== SCGB2A2 (Mammaglobin-A) in Homo sapiens [Q13296] ==

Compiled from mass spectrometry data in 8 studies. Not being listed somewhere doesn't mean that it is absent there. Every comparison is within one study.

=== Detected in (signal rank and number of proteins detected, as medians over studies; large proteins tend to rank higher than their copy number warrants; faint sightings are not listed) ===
  sweat	rank 250 of 920 (2 studies, 240 to 250)
  tear fluid	rank 620 of 3100 (4 studies, 140 to 1200)
  small airway	rank 1800 of 2600 (1 study)

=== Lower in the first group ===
  2 days after wounding vs 1 day after wounding — full-thickness skin biopsies from leg wounds of healthy older adults — 3.6-fold (n=14)
  7 days after wounding vs 1 day after wounding — full-thickness skin biopsies from leg wounds of healthy older adults — 7.7-fold (n=14)

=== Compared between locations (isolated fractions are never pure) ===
  fibroblastic foci vs IPF alveoli — laser-capture microdissected formalin-fixed lung tissue from humans — 2.5-fold lower (n=12)